Title: Metabolites in roots of African bermudagrass line AB39 infested with sting nematodes

Clones of the nematode-tolerant African bermudagrass line AB39 were inoculated with sting nematodes and grown for ninety days in sand before their roots were harvested. Tolerance here means the plant keeps its root growth despite feeding, not that it blocks the nematode.

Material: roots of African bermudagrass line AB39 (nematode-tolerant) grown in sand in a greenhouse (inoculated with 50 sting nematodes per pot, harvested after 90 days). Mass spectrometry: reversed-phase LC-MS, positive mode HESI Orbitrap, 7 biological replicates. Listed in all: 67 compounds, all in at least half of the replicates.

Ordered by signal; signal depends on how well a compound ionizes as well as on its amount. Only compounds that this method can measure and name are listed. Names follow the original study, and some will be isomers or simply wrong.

Rank	Compound
1	Betaine
2	Citric acid
3	Glutamic acid
4	Glutamine
5	Erythritol
6	Hexose disaccharide
7	Aspartic acid
8	Leucine
9	Glucosamine or Mannosamine
10	Isoleucine
11	Proline
12	4-Guanidinobutanoic acid
13	Tryptophan
14	Carnitine
15	GABA
16	Pipecolic acid
17	D-Malic acid
18	Glutathione disulfide
19	Phenylalanine
20	Hexose
21	Threonine or Homoserine
22	Tyrosine
23	Phosphocholine
24	Isocitric acid
25	Pyroglutamic acid
26	4-Hydroxyphenylglycine
27	Glycerol
28	Hexitol
29	1-Aminocyclopropanecarboxylic acid
30	Alanine or Sarcosine
31	2-Aminoadipic acid or N-Methylglutamic acid
32	5'-Deoxyadenosine
33	Phosphate
34	Phenethylamine
35	Picolinic acid
36	Guanine
37	LL-2,6-Diaminopimelic acid
38	2-Oxoglutaric acid
39	LPC 16:0
40	Hexose 6-phosphate
41	Pyridoxal
42	Pantothenic acid
43	Methionine
44	Quinic acid
45	N-alpha-Acetyllysine
46	Cytosine
47	Trigonelline
48	Urocanic acid
49	Pentitol
50	Lactic acid
51	Methyl beta-D-galactoside
52	trans-Cinnamic acid
53	Sulcatol
54	Citrulline
55	Camphor
56	Stachyose
57	Isocytosine
58	Palmitoleic acid
59	Creatine
60	Succinic acid
61	Uric acid
62	Eugenol or Isoeugenol
63	LPE 18:1
64	Caffeic acid
65	Arachidonic acid
66	Nonanoic acid
67	Spermidine

Glycine betaine is clearly the most prominent compound, followed by citrate, glutamate and glutamine. Pipecolic acid, linked to systemic acquired resistance, ranks among the upper compounds.